# Tmem59 (Transmembrane protein 59), Rattus norvegicus

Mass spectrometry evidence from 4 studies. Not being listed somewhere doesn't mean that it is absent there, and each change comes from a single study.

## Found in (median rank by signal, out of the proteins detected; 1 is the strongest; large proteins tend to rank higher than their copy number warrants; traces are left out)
* cardiac fibroblasts: rank 1500 of 2800 (1 study)
* bone marrow mesenchymal stromal cells: rank 4500 of 7300 (1 study)
* neurointermediate lobe of pituitary: rank 4500 of 7000 (1 study)

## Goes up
* hippocampus of young (1.5-month-old) male rats | NHE6 knockout vs wild type | 1.5x (n=7)
* hippocampus of 8.5-month-old male rats | NHE6 knockout vs wild type | 1.3x (n=7)

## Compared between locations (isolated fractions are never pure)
* Rattus norvegicus | cardiac fibroblasts vs cardiomyocytes | 5.5x higher (n=3)